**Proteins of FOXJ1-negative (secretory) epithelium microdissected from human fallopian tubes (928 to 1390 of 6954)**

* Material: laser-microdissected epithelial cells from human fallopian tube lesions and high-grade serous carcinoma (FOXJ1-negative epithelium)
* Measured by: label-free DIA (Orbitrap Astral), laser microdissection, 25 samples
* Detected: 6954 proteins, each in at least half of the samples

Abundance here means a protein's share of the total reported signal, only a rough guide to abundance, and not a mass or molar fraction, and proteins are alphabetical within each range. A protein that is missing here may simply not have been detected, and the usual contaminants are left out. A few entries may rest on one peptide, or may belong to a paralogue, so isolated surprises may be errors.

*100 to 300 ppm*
Mth938 domain-containing protein (AAMDC) [Q9H7C9]; ATP-binding cassette sub-family F member 1 (ABCF1) [Q8NE71]; 3-ketoacyl-CoA thiolase, mitochondrial (ACAA2) [P42765]; Short-chain specific acyl-CoA dehydrogenase, mitochondrial (ACADS) [P16219]; Apoptotic chromatin condensation inducer in the nucleus (ACIN1) [Q9UKV3]; Acyl-coenzyme A thioesterase 1 (ACOT1) [Q86TX2]; Acyl-coenzyme A thioesterase 13 (ACOT13) [Q9NPJ3]; Acyl-coenzyme A thioesterase 9, mitochondrial (ACOT9) [Q9Y305]; Actin-like protein 6A (ACTL6A) [O96019]; Alpha-centractin (ACTR1A) [P61163]; Acylphosphatase-1 (ACYP1) [P07311]; Double-stranded RNA-specific adenosine deaminase (ADAR) [P55265]; Adenylosuccinate synthetase isozyme 2 (ADSS2) [P30520]; Protein argonaute-1 (AGO1) [Q9UL18]; Agrin (AGRN) [O00468]; Aminoacyl tRNA synthase complex-interacting multifunctional protein 1 (AIMP1) [Q12904]; Aminoacyl tRNA synthase complex-interacting multifunctional protein 2 (AIMP2) [Q13155]; AH receptor-interacting protein (AIP) [O00170]; Aldo-keto reductase family 1 member B1 (AKR1B1) [P15121]; Aldo-keto reductase family 1 member C3 (AKR1C3) [P42330]; Aldehyde dehydrogenase family 3 member A2 (ALDH3A2) [P51648]; Delta-1-pyrroline-5-carboxylate dehydrogenase, mitochondrial (ALDH4A1) [P30038]; Fructose-bisphosphate aldolase C (ALDOC) [P09972]; Alpha-1,3/1,6-mannosyltransferase ALG2 (ALG2) [Q9H553]; Arachidonate 5-lipoxygenase-activating protein (ALOX5AP) [P20292]; Ankyrin-3 (ANK3) [Q12955]; Annexin A9 (ANXA9) [O76027].
AP-1 complex subunit beta-1 (AP1B1) [Q10567]; AP-2 complex subunit alpha-1 (AP2A1) [O95782]; MICOS complex subunit MIC26 (APOO) [Q9BUR5]; RNA helicase aquarius (AQR) [O60306]; ADP-ribosylation factor GTPase-activating protein 2 (ARFGAP2) [Q8N6H7]; Arginine and glutamate-rich protein 1 (ARGLU1) [Q9NWB6]; Rho GTPase-activating protein 1 (ARHGAP1) [Q07960]; Rho GTPase-activating protein 18 (ARHGAP18) [Q8N392]; Rho GDP-dissociation inhibitor 2 (ARHGDIB) [P52566]; Rho guanine nucleotide exchange factor 7 (ARHGEF7) [Q14155]; ADP-ribosylation factor-like protein 1 (ARL1) [P40616]; ADP-ribosylation factor-like protein 3 (ARL3) [P36405]; ADP-ribosylation factor-like protein 6-interacting protein 4 (ARL6IP4) [Q66PJ3]; ADP-ribosylation factor-like protein 8A (ARL8A) [Q96BM9]; ATPase family AAA domain-containing protein 3A (ATAD3A) [Q9NVI7]; Plasma membrane calcium-transporting ATPase 4 (ATP2B4) [P23634]; ATP synthase F(1) complex subunit delta, mitochondrial (ATP5F1D) [P30049]; V-type proton ATPase catalytic subunit A (ATP6V1A) [P38606]; V-type proton ATPase subunit B, brain isoform (ATP6V1B2) [P21281]; Ataxin-10 (ATXN10) [Q9UBB4]; Methylglutaconyl-CoA hydratase, mitochondrial (AUH) [Q13825]; Large proline-rich protein BAG6 (BAG6) [P46379]; BAR/IMD domain-containing adapter protein 2 (BAIAP2) [Q9UQB8]; Bromodomain adjacent to zinc finger domain protein 1A (BAZ1A) [Q9NRL2]; Dehydrogenase/reductase SDR family member 6 (BDH2) [Q9BUT1]; Bleomycin hydrolase (BLMH) [Q13867]; Flavin reductase (NADPH) (BLVRB) [P30043].
3'(2'),5'-bisphosphate nucleotidase 1 (BPNT1) [O95861]; Transcription factor BTF3 homolog 4 (BTF3L4) [Q96K17]; Complement C4-A (C4A) [P0C0L4]; Multifunctional protein CAD (CAD) [P27708]; Calmodulin-1 (CALM1/CALM2/CALM3) [P0DP23]; Calumenin (CALU) [O43852]; F-actin-capping protein subunit alpha-2 (CAPZA2) [P47755]; Calpastatin (CAST) [P20810]; Carbonyl reductase [NADPH] 3 (CBR3) [O75828]; Cell division cycle and apoptosis regulator protein 1 (CCAR1) [Q8IX12]; CD2-associated protein (CD2AP) [Q9Y5K6]; Cdc42 effector protein 4 (CDC42EP4) [Q9H3Q1]; CDP-diacylglycerol--inositol 3-phosphatidyltransferase (CDIPT) [O14735]; CDK5 regulatory subunit-associated protein 3 (CDK5RAP3) [Q96JB5]; Choline/ethanolaminephosphotransferase 1 (CEPT1) [Q9Y6K0]; Cilia- and flagella-associated protein 20 (CFAP20) [Q9Y6A4]; Calcium homeostasis endoplasmic reticulum protein (CHERP) [Q8IWX8]; Charged multivesicular body protein 2a (CHMP2A) [O43633]; Claudin-3 (CLDN3) [O15551]; Clathrin interactor 1 (CLINT1) [Q14677]; Clathrin heavy chain 2 (CLTCL1) [P53675]; UMP-CMP kinase (CMPK1) [P30085]; CKLF-like MARVEL transmembrane domain-containing protein 6 (CMTM6) [Q9NX76]; Protein canopy homolog 2 (CNPY2) [Q9Y2B0]; Cytochrome c oxidase assembly factor 3 homolog, mitochondrial (COA3) [Q9Y2R0]; Collagen alpha-1(IV) chain (COL4A1) [P02462]; Collagen alpha-1(VI) chain (COL6A1) [P12109].
Coatomer subunit epsilon (COPE) [O14579]; Coatomer subunit gamma-1 (COPG1) [Q9Y678]; COP9 signalosome complex subunit 8 (COPS8) [Q99627]; Coatomer subunit zeta-1 (COPZ1) [P61923]; Coronin-1B (CORO1B) [Q9BR76]; Copine-3 (CPNE3) [O75131]; Carboxypeptidase Q (CPQ) [Q9Y646]; Cleavage and polyadenylation specificity factor subunit 1 (CPSF1) [Q10570]; Cyclic AMP-responsive element-binding protein 1 (CREB1) [P16220]; Crk-like protein (CRKL) [P46109]; Exportin-2 (CSE1L) [P55060]; Cleavage stimulation factor subunit 2 (CSTF2) [P33240]; C-terminal-binding protein 1 (CTBP1) [Q13363]; Dipeptidyl peptidase 1 (CTSC) [P53634]; Cathepsin Z (CTSZ) [Q9UBR2]; Src substrate cortactin (CTTN) [Q14247]; NADH-cytochrome b5 reductase 1 (CYB5R1) [Q9UHQ9]; DAZ-associated protein 1 (DAZAP1) [Q96EP5]; Putative hydrolase DDAH2 (DDAH2) [O95865]; Probable ATP-dependent RNA helicase DDX46 (DDX46) [Q7L014]; Deoxyribose-phosphate aldolase (DERA) [Q9Y315]; Derlin-1 (DERL1) [Q9BUN8]; ATP-dependent RNA helicase DHX33 (DHX33) [Q9H6R0]; Dihydrolipoyllysine-residue acetyltransferase component of pyruvate dehydrogenase complex, mitochondrial (DLAT) [P10515]; Dihydrolipoyl dehydrogenase, mitochondrial (DLD) [P09622]; Disks large homolog 1 (DLG1) [Q12959]; DnaJ homolog subfamily B member 1 (DNAJB1) [P25685].
DnaJ homolog subfamily C member 8 (DNAJC8) [O75937]; Dynamin-1-like protein (DNM1L) [O00429]; Dedicator of cytokinesis protein 7 (DOCK7) [Q96N67]; Dolichol-phosphate mannosyltransferase subunit 1 (DPM1) [O60762]; Desmocollin-2 (DSC2) [Q02487]; Thymidylate kinase (DTYMK) [P23919]; Cytoplasmic dynein 1 intermediate chain 2 (DYNC1I2) [Q13409]; Dynein light chain roadblock-type 1 (DYNLRB1) [Q9NP97]; Ethylmalonyl-CoA decarboxylase (ECHDC1) [Q9NTX5]; Endothelial differentiation-related factor 1 (EDF1) [O60869]; Eukaryotic translation elongation factor 1 epsilon-1 (EEF1E1) [O43324]; EH domain-containing protein 4 (EHD4) [Q9H223]; Eukaryotic translation initiation factor 2 subunit 2 (EIF2S2) [P20042]; Eukaryotic translation initiation factor 2 subunit 3 (EIF2S3/EIF2S3B) [P41091]; Eukaryotic translation initiation factor 3 subunit E (EIF3E) [P60228]; Eukaryotic translation initiation factor 3 subunit L (EIF3L) [Q9Y262]; Eukaryotic translation initiation factor 4 gamma 1 (EIF4G1) [Q04637]; ER membrane protein complex subunit 1 (EMC1) [Q8N766]; Echinoderm microtubule-associated protein-like 4 (EML4) [Q9HC35]; Transcription and mRNA export factor ENY2 (ENY2) [Q9NPA8]; Band 4.1-like protein 1 (EPB41L1) [Q9H4G0]; Band 4.1-like protein 3 (EPB41L3) [Q9Y2J2]; Epidermal growth factor receptor kinase substrate 8-like protein 2 (EPS8L2) [Q9H6S3]; Endoplasmic reticulum aminopeptidase 1 (ERAP1) [Q9NZ08]; Extended synaptotagmin-1 (ESYT1) [Q9BSJ8]; Junctional adhesion molecule A (F11R) [Q9Y624]; Fatty acid-binding protein, heart (FABP3) [P05413].
FAS-associated factor 2 (FAF2) [Q96CS3]; Oxaloacetate tautomerase FAHD1, mitochondrial (FAHD1) [Q6P587]; Oxaloacetate tautomerase FAHD2A, mitochondrial (FAHD2A) [Q96GK7]; Constitutive coactivator of PPAR-gamma-like protein 1 (FAM120A) [Q9NZB2]; Protein FAM162A (FAM162A) [Q96A26]; FERM, ARHGEF and pleckstrin domain-containing protein 1 (FARP1) [Q9Y4F1]; Phenylalanine--tRNA ligase alpha subunit (FARSA) [Q9Y285]; Phenylalanine--tRNA ligase beta subunit (FARSB) [Q9NSD9]; Fatty acid synthase (FASN) [P49327]; Farnesyl pyrophosphate synthase (FDPS) [P14324]; Fibrinogen beta chain (FGB) [P02675]; Peptidyl-prolyl cis-trans isomerase FKBP4 (FKBP4) [Q02790]; Tissue alpha-L-fucosidase (FUCA1) [P04066]; Ras GTPase-activating protein-binding protein 1 (G3BP1) [Q13283]; Lysosomal alpha-glucosidase (GAA) [P10253]; Galactokinase (GALK1) [P51570]; Glutamine--fructose-6-phosphate aminotransferase [isomerizing] 1 (GFPT1) [Q06210]; GDP-L-fucose synthase (GFUS) [Q13630]; Growth hormone-inducible transmembrane protein (GHITM) [Q9H3K2]; Golgi-associated plant pathogenesis-related protein 1 (GLIPR2) [Q9H4G4]; Cytokine-like nuclear factor N-PAC (GLYR1) [Q49A26]; Guanine nucleotide-binding protein subunit alpha-11 (GNA11) [P29992]; Guanine nucleotide-binding protein-like 3 (GNL3) [Q9BVP2]; COP9 signalosome complex subunit 1 (GPS1) [Q13098]; Glutathione peroxidase 1 (GPX1) [P07203]; Glutathione synthetase (GSS) [P48637]; Glutathione S-transferase A2 (GSTA2) [P09210].
Glutathione S-transferase Mu 2 (GSTM2) [P28161]; Glutathione S-transferase theta-1 (GSTT1) [P30711]; GTP-binding protein 4 (GTPBP4) [Q9BZE4]; Beta-glucuronidase (GUSB) [P08236]; GDH/6PGL endoplasmic bifunctional protein (H6PD) [O95479]; Histidine--tRNA ligase, cytoplasmic (HARS1) [P12081]; Hepatoma-derived growth factor-related protein 2 (HDGFL2) [Q7Z4V5]; Haloacid dehalogenase-like hydrolase domain-containing protein 2 (HDHD2) [Q9H0R4]; Vigilin (HDLBP) [Q00341]; Beta-hexosaminidase subunit alpha (HEXA) [P06865]; Beta-hexosaminidase subunit beta (HEXB) [P07686]; Hexokinase HKDC1 (HKDC1) [Q2TB90]; High mobility group protein HMG-I/HMG-Y (HMGA1) [P17096]; High mobility group nucleosome-binding domain-containing protein 5 (HMGN5) [P82970]; Heterogeneous nuclear ribonucleoprotein C-like 3 (HNRNPCL3/HNRNPCL1/HNRNPCL4) [B7ZW38]; Heterogeneous nuclear ribonucleoprotein U-like protein 1 (HNRNPUL1) [Q9BUJ2]; (3R)-3-hydroxyacyl-CoA dehydrogenase (HSD17B8) [Q92506]; Heat shock protein 105 kDa (HSPH1) [Q92598]; Gamma-interferon-inducible protein 16 (IFI16) [Q16666]; Immunoglobulin kappa variable 3-20 (IGKV3-20) [P01619]; Probable non-functional immunoglobulin kappa variable 3-7 (IGKV3-7/IGKV3D-7/IGKV3-15) [A0A075B6H7]; Inosine-5'-monophosphate dehydrogenase 2 (IMPDH2) [P12268]; Importin-5 (IPO5) [O00410]; Integrin alpha-6 (ITGA6) [P23229]; Integrin alpha-V (ITGAV) [P06756]; Integrin beta-1 (ITGB1) [P05556]; Lysine--tRNA ligase (KARS1) [Q15046].
Sickle tail protein homolog (KIAA1217) [Q5T5P2]; Kinesin-like protein KIF13B (KIF13B) [Q9NQT8]; Kinesin-1 heavy chain (KIF5B) [P33176]; Kelch-like protein 14 (KLHL14) [Q9P2G3]; Importin subunit alpha-3 (KPNA4) [O00629]; Kinectin (KTN1) [Q86UP2]; Laminin subunit alpha-5 (LAMA5) [O15230]; Laminin subunit beta-2 (LAMB2) [P55268]; Laminin subunit gamma-1 (LAMC1) [P11047]; Lysosome-associated membrane glycoprotein 1 (LAMP1) [P11279]; Lysosome-associated membrane glycoprotein 2 (LAMP2) [P13473]; Ragulator complex protein LAMTOR1 (LAMTOR1) [Q6IAA8]; Ragulator complex protein LAMTOR3 (LAMTOR3) [Q9UHA4]; Ribosomal biogenesis protein LAS1L (LAS1L) [Q9Y4W2]; LEM domain-containing protein 2 (LEMD2) [Q8NC56]; Galectin-9 (LGALS9) [O00182]; Phospholysine phosphohistidine inorganic pyrophosphate phosphatase (LHPP) [Q9H008]; LLGL scribble cell polarity complex component 2 (LLGL2) [Q6P1M3]; LIM domain only protein 7 (LMO7) [Q8WWI1]; Lon protease homolog, mitochondrial (LONP1) [P36776]; Lipopolysaccharide-responsive and beige-like anchor protein (LRBA) [P50851]; Leucine-rich repeat-containing protein 46 (LRRC46) [Q96FV0]; Leucine-rich repeat-containing protein 59 (LRRC59) [Q96AG4]; U6 snRNA-associated Sm-like protein LSm8 (LSM8) [O95777]; Leukotriene C4 synthase (LTC4S) [Q16873]; Acyl-protein thioesterase 1 (LYPLA1) [O75608]; Lysophospholipase-like protein 1 (LYPLAL1) [Q5VWZ2].
Microtubule-associated protein 1S (MAP1S) [Q66K74]; Mitogen-activated protein kinase 1 (MAPK1) [P28482]; Membrane-bound acylglycerophosphatidylinositol O-acyltransferase MBOAT7 (MBOAT7) [Q96N66]; DNA replication licensing factor MCM5 (MCM5) [P33992]; Malignant T-cell-amplified sequence 1 (MCTS1) [Q9ULC4]; Midasin (MDN1) [Q9NU22]; Glutathione S-transferase 3, mitochondrial (MGST3) [O14880]; Malectin (MLEC) [Q14165]; Corrinoid adenosyltransferase MMAB (MMAB) [Q96EY8]; Double-strand break repair protein MRE11 (MRE11) [P49959]; Small ribosomal subunit protein mS23 (MRPS23) [Q9Y3D9]; Metastasis-associated protein MTA2 (MTA2) [O94776]; Protein LYRIC (MTDH) [Q86UE4]; Metaxin-2 (MTX2) [O75431]; Myeloid-associated differentiation marker (MYADM) [Q96S97]; Myb-binding protein 1A (MYBBP1A) [Q9BQG0]; Myeloid-derived growth factor (MYDGF) [Q969H8]; MYG1 exonuclease (MYG1) [Q9HB07]; Myosin regulatory light polypeptide 9 (MYL9) [P24844]; Unconventional myosin-Ic (MYO1C) [O00159]; N-acetylneuraminate-9-phosphate synthase (NANS) [Q9NR45]; Nucleosome assembly protein 1-like 1 (NAP1L1) [P55209]; Alpha-soluble NSF attachment protein (NAPA) [P54920]; RNA cytidine acetyltransferase (NAT10) [Q9H0A0]; Nck-associated protein 1 (NCKAP1) [Q9Y2A7]; Protein NDRG1 (NDRG1) [Q92597]; Protein NDRG2 (NDRG2) [Q9UN36].
NADH dehydrogenase [ubiquinone] 1 alpha subcomplex subunit 5 (NDUFA5) [Q16718]; NADH dehydrogenase [ubiquinone] 1 alpha subcomplex subunit 9, mitochondrial (NDUFA9) [Q16795]; NADH dehydrogenase [ubiquinone] 1 beta subcomplex subunit 8, mitochondrial (NDUFB8) [O95169]; NADH dehydrogenase [ubiquinone] iron-sulfur protein 7, mitochondrial (NDUFS7) [O75251]; NADH dehydrogenase [ubiquinone] iron-sulfur protein 8, mitochondrial (NDUFS8) [O00217]; NADH dehydrogenase [ubiquinone] flavoprotein 1, mitochondrial (NDUFV1) [P49821]; Adaptin ear-binding coat-associated protein 2 (NECAP2) [Q9NVZ3]; Negative elongation factor E (NELFE) [P18615]; H/ACA ribonucleoprotein complex subunit 2 (NHP2) [Q9NX24]; Protein NipSnap homolog 3A (NIPSNAP3A) [Q9UFN0]; Deaminated glutathione amidase (NIT1) [Q86X76]; Nucleoside diphosphate kinase 3 (NME3) [Q13232]; Glycylpeptide N-tetradecanoyltransferase 1 (NMT1) [P30419]; Nucleolar and coiled-body phosphoprotein 1 (NOLC1) [Q14978]; Nurim (NRM) [Q8IXM6]; NSFL1 cofactor p47 (NSFL1C) [Q9UNZ2]; RNA cytosine C(5)-methyltransferase NSUN2 (NSUN2) [Q08J23]; 5'(3')-deoxyribonucleotidase, cytosolic type (NT5C) [Q8TCD5]; Cancer-related nucleoside-triphosphatase (NTPCR) [Q9BSD7]; ADP-sugar pyrophosphatase (NUDT5) [Q9UKK9]; Nuclear pore complex protein Nup107 (NUP107) [P57740]; Nuclear pore complex protein Nup155 (NUP155) [O75694]; Nuclear pore complex protein Nup88 (NUP88) [Q99567]; OCIA domain-containing protein 1 (OCIAD1) [Q9NX40]; Alpha-1-acid glycoprotein 1 (ORM1) [P02763]; Osteoclast-stimulating factor 1 (OSTF1) [Q92882]; Phosphofurin acidic cluster sorting protein 1 (PACS1) [Q6VY07].
RNA polymerase II-associated factor 1 homolog (PAF1) [Q8N7H5]; Platelet-activating factor acetylhydrolase IB subunit beta (PAFAH1B1) [P43034]; Serine/threonine-protein kinase PAK 1 (PAK1) [Q13153]; Bifunctional 3'-phosphoadenosine 5'-phosphosulfate synthase 1 (PAPSS1) [O43252]; Pterin-4-alpha-carbinolamine dehydratase (PCBD1) [P61457]; Protein-L-isoaspartate(D-aspartate) O-methyltransferase (PCMT1) [P22061]; PEST proteolytic signal-containing nuclear protein (PCNP) [Q8WW12]; Prenylcysteine oxidase 1 (PCYOX1) [Q9UHG3]; Programmed cell death protein 5 (PDCD5) [O14737]; Protein disulfide-isomerase A5 (PDIA5) [Q14554]; PDZ and LIM domain protein 5 (PDLIM5) [Q96HC4]; Phosphoribosylformylglycinamidine synthase (PFAS) [O15067]; Prefoldin subunit 1 (PFDN1) [O60925]; ATP-dependent 6-phosphofructokinase, muscle type (PFKM) [P08237]; Phosphoglycerate mutase 1 (PGAM1) [P18669]; Phytanoyl-CoA dioxygenase domain-containing protein 1 (PHYHD1) [Q5SRE7]; GPI-anchor transamidase component PIGS (PIGS) [Q96S52]; PITH domain-containing protein 1 (PITHD1) [Q9GZP4]; Plasminogen receptor (KT) (PLGRKT) [Q9HBL7]; Perilipin-3 (PLIN3) [O60664]; Proteolipid protein 2 (PLP2) [Q04941]; Plexin-B2 (PLXNB2) [O15031]; Mitochondrial-processing peptidase subunit alpha (PMPCA) [Q10713]; Phosphomevalonate kinase (PMVK) [Q15126]; Protein POF1B (POF1B) [Q8WVV4]; Polymerase delta-interacting protein 3 (POLDIP3) [Q9BY77]; DNA-directed RNA polymerases I and III subunit RPAC2 (POLR1D) [P0DPB6].
Periostin (POSTN) [Q15063]; Peptidyl-prolyl cis-trans isomerase-like 1 (PPIL1) [Q9Y3C6]; Protein phosphatase 1G (PPM1G) [O15355]; Protein phosphatase methylesterase 1 (PPME1) [Q9Y570]; Serine/threonine-protein phosphatase PP1-alpha catalytic subunit (PPP1CA) [P62136]; Serine/threonine-protein phosphatase PP1-gamma catalytic subunit (PPP1CC) [P36873]; Protein phosphatase 1 regulatory subunit 7 (PPP1R7) [Q15435]; Serine/threonine-protein phosphatase 2A 55 kDa regulatory subunit B alpha isoform (PPP2R2A) [P63151]; Protein phosphatase 3 catalytic subunit alpha (PPP3CA) [Q08209]; Calcineurin subunit B type 1 (PPP3R1) [P63098]; Serine/threonine-protein phosphatase 4 catalytic subunit (PPP4C) [P60510]; PRA1 family protein 2 (PRAF2) [O60831]; Guanine nucleotide-exchange factor SEC12 (PREB) [Q9HCU5]; 5'-AMP-activated protein kinase catalytic subunit alpha-1 (PRKAA1) [Q13131]; cAMP-dependent protein kinase type II-alpha regulatory subunit (PRKAR2A) [P13861]; Protein arginine N-methyltransferase 5 (PRMT5) [O14744]; Pre-mRNA-processing factor 19 (PRPF19) [Q9UMS4]; Pre-mRNA-processing factor 40 homolog A (PRPF40A) [O75400]; Prosaposin (PSAP) [P07602]; Phosphoserine aminotransferase (PSAT1) [Q9Y617]; Proteasome subunit alpha type-6 (PSMA6) [P60900]; Proteasome subunit beta type-6 (PSMB6) [P28072]; Proteasome subunit beta type-7 (PSMB7) [Q99436]; Proteasome subunit beta type-8 (PSMB8) [P28062]; 26S proteasome non-ATPase regulatory subunit 1 (PSMD1) [Q99460]; 26S proteasome non-ATPase regulatory subunit 11 (PSMD11) [O00231]; 26S proteasome non-ATPase regulatory subunit 13 (PSMD13) [Q9UNM6].
26S proteasome non-ATPase regulatory subunit 4 (PSMD4) [P55036]; 26S proteasome non-ATPase regulatory subunit 6 (PSMD6) [Q15008]; 26S proteasome non-ATPase regulatory subunit 7 (PSMD7) [P51665]; 26S proteasome non-ATPase regulatory subunit 8 (PSMD8) [P48556]; Serine/threonine-protein phosphatase 2A activator (PTPA) [Q15257]; Tyrosine-protein phosphatase non-receptor type 6 (PTPN6) [P29350]; Apoptosis-associated speck-like protein containing a CARD (PYCARD) [Q9ULZ3]; Dihydropteridine reductase (QDPR) [P09417]; Queuine tRNA-ribosyltransferase catalytic subunit 1 (QTRT1) [Q9BXR0]; Ras-related protein Rab-18 (RAB18) [Q9NP72]; Ras-related protein Rab-21 (RAB21) [Q9UL25]; Ras-related protein Rab-5A (RAB5A) [P20339]; UV excision repair protein RAD23 homolog B (RAD23B) [P54727]; Ras-related protein Ral-A (RALA) [P11233]; RNA-binding Raly-like protein (RALYL) [Q86SE5]; Ran-specific GTPase-activating protein (RANBP1) [P43487]; RNA-binding protein 10 (RBM10) [P98175]; RNA-binding protein 12 (RBM12) [Q9NTZ6]; Retinol dehydrogenase 11 (RDH11) [Q8TC12]; ATP-dependent DNA helicase Q1 (RECQL) [P46063]; Replication factor C subunit 5 (RFC5) [P40937]; RNA-binding protein RO60 (RO60) [P10155]; Large ribosomal subunit protein uL16 (RPL10) [P27635]; Large ribosomal subunit protein eL27 (RPL27) [P61353]; Large ribosomal subunit protein eL30 (RPL30) [P62888]; Large ribosomal subunit protein eL36 (RPL36) [Q9Y3U8]; Large ribosomal subunit protein uL18 (RPL5) [P46777].
Large ribosomal subunit protein P1 (RPLP1) [P05386]; Small ribosomal subunit protein uS17 (RPS11) [P62280]; Ribosome biogenesis regulatory protein homolog (RRS1) [Q15050]; Protein S100-A9 (S100A9) [P06702]; Phosphatidylinositol-3-phosphatase SAC1 (SACM1L) [Q9NTJ5]; SUMO-activating enzyme subunit 1 (SAE1) [Q9UBE0]; Serine--tRNA ligase, cytoplasmic (SARS1) [P49591]; Serine--tRNA ligase, mitochondrial (SARS2) [Q9NP81]; Spliceosome associated factor 3, U4/U6 recycling protein (SART3) [Q15020]; Secretory carrier-associated membrane protein 4 (SCAMP4) [Q969E2]; Succinate dehydrogenase [ubiquinone] flavoprotein subunit, mitochondrial (SDHA) [P31040]; SEC23-interacting protein (SEC23IP) [Q9Y6Y8]; Protein transport protein Sec31A (SEC31A) [O94979]; Selenide, water dikinase 1 (SEPHS1) [P49903]; SERPINE1 mRNA-binding protein 1 (SERBP1) [Q8NC51]; Antithrombin-III (SERPINC1) [P01008]; Serpin H1 (SERPINH1) [P50454]; Splicing factor 3B subunit 4 (SF3B4) [Q15427]; Splicing factor 3B subunit 6 (SF3B6) [Q9Y3B4]; Sideroflexin-3 (SFXN3) [Q9BWM7]; N-sulphoglucosamine sulphohydrolase (SGSH) [P51688]; Adapter SH3BGRL (SH3BGRL) [O75368]; Serine hydroxymethyltransferase, cytosolic (SHMT1) [P34896]; Serine hydroxymethyltransferase, mitochondrial (SHMT2) [P34897]; Mitochondrial 2-oxoglutarate/malate carrier protein (SLC25A11) [Q02978]; ADP/ATP translocase 3 (SLC25A6) [P12236]; Long-chain fatty acid transport protein 6 (SLC27A6) [Q9Y2P4].
Mothers against decapentaplegic homolog 2 (SMAD2) [Q15796]; SWI/SNF-related matrix-associated actin-dependent regulator of chromatin subfamily A member 4 (SMARCA4) [P51532]; Structural maintenance of chromosomes protein 1A (SMC1A) [Q14683]; Spermine synthase (SMS) [P52788]; U2 small nuclear ribonucleoprotein B'' (SNRPB2) [P08579]; SNW domain-containing protein 1 (SNW1) [Q13573]; Sorting nexin-2 (SNX2) [O60749]; Protein SON (SON) [P18583]; Nuclear autoantigen Sp-100 (SP100) [P23497]; Spectrin beta chain, non-erythrocytic 2 (SPTBN2) [O15020]; Signal recognition particle receptor subunit alpha (SRPRA) [P08240]; Serine/arginine repetitive matrix protein 1 (SRRM1) [Q8IYB3]; Serine/arginine-rich splicing factor 11 (SRSF11) [Q05519]; Serine/arginine-rich splicing factor 5 (SRSF5) [Q13243]; Protein phosphatase Slingshot homolog 3 (SSH3) [Q8TE77]; Translocon-associated protein subunit gamma (SSR3) [Q9UNL2]; Cohesin subunit SA-2 (STAG2) [Q8N3U4]; Signal transducer and activator of transcription 1-alpha/beta (STAT1) [P42224]; Stathmin (STMN1) [P16949]; Serine-threonine kinase receptor-associated protein (STRAP) [Q9Y3F4]; Syntaxin-4 (STX4) [Q12846]; Protein SGT1 homolog (SUGT1) [Q9Y2Z0]; Nesprin-2 (SYNE2) [Q8WXH0]; Synaptogyrin-2 (SYNGR2) [O43760]; Tumor-associated calcium signal transducer 2 (TACSTD2) [P09758]; Threonine--tRNA ligase 1, cytoplasmic (TARS1) [P26639]; Transducin beta-like protein 3 (TBL3) [Q12788].
Transcription elongation factor A protein 1 (TCEA1) [P23193]; Transcription elongation factor A protein-like 4 (TCEAL4) [Q96EI5]; Treacle protein (TCOF1) [Q13428]; Very-long-chain enoyl-CoA reductase (TECR) [Q9NZ01]; Testin (TES) [Q9UGI8]; Testis-expressed protein 10 (TEX10) [Q9NXF1]; Protein THEM6 (THEM6) [Q8WUY1]; Thymocyte nuclear protein 1 (THYN1) [Q9P016]; Mitochondrial import inner membrane translocase subunit Tim9 (TIMM9) [Q9Y5J7]; Triokinase/FMN cyclase (TKFC) [Q3LXA3]; Transducin-like enhancer protein 3 (TLE3) [Q04726]; Translation machinery-associated protein 7 (TMA7) [Q9Y2S6]; Transmembrane emp24 domain-containing protein 5 (TMED5) [Q9Y3A6]; Transmembrane protein 205 (TMEM205) [Q6UW68]; Transmembrane protein 33 (TMEM33) [P57088]; Thiol S-methyltransferase TMT1A (TMT1A) [Q9H8H3]; Thioredoxin-related transmembrane protein 4 (TMX4) [Q9H1E5]; Transportin-1 (TNPO1) [Q92973]; Transportin-3 (TNPO3) [Q9Y5L0]; Toll-interacting protein (TOLLIP) [Q9H0E2]; TOM1-like protein 1 (TOM1L1) [O75674]; Mitochondrial import receptor subunit TOM70 (TOMM70) [O94826]; DNA topoisomerase 2-beta (TOP2B) [Q02880]; TP53-binding protein 1 (TP53BP1) [Q12888]; E3 ubiquitin-protein ligase TRIM23 (TRIM23) [P36406]; E3 ubiquitin/ISG15 ligase TRIM25 (TRIM25) [Q14258]; Telomerase RNA component interacting RNase (TRIR) [Q9BQ61].
Tumor susceptibility gene 101 protein (TSG101) [Q99816]; Tubulin--tyrosine ligase-like protein 12 (TTLL12) [Q14166]; Tubulin beta-2A chain (TUBB2A) [Q13885]; Tubulin beta-6 chain (TUBB6) [Q9BUF5]; Thioredoxin domain-containing protein 12 (TXNDC12) [O95881]; Thioredoxin domain-containing protein 5 (TXNDC5) [Q8NBS9]; Ubiquitin-conjugating enzyme E2 E2 (UBE2E2) [Q96LR5]; Ubiquitin-conjugating enzyme E2 L3 (UBE2L3) [P68036]; Ubiquitin-protein ligase E3A (UBE3A) [Q05086]; Ubiquilin-1 (UBQLN1) [Q9UMX0]; E3 ubiquitin-protein ligase UBR4 (UBR4) [Q5T4S7]; UDP-glucose:glycoprotein glucosyltransferase 1 (UGGT1) [Q9NYU2]; Cytochrome b-c1 complex subunit 7 (UQCRB) [P14927]; Nucleolar pre-ribosomal-associated protein 1 (URB1) [O60287]; General vesicular transport factor p115 (USO1) [O60763]; Ubiquitin carboxyl-terminal hydrolase 7 (USP7) [Q93009]; Something about silencing protein 10 (UTP3) [Q9NQZ2]; Vesicle-associated membrane protein-associated protein A (VAPA) [Q9P0L0]; Non-selective voltage-gated ion channel VDAC3 (VDAC3) [Q9Y277]; Vacuolar protein sorting-associated protein 29 (VPS29) [Q9UBQ0]; Vacuolar protein sorting-associated protein 35 (VPS35) [Q96QK1]; Vitronectin (VTN) [P04004]; WD repeat-containing protein 18 (WDR18) [Q9BV38]; WD repeat-containing protein 54 (WDR54) [Q9H977]; Methylosome protein WDR77 (WDR77) [Q9BQA1]; WD repeat-containing protein 91 (WDR91) [A4D1P6]; DNA repair protein XRCC1 (XRCC1) [P18887].
Zinc finger CCCH domain-containing protein 4 (ZC3H4) [Q9UPT8]; BUB3-interacting and GLEBS motif-containing protein ZNF207 (ZNF207) [O43670]; Zinc finger protein 512 (ZNF512) [Q96ME7]; Zinc finger protein 638 (ZNF638) [Q14966].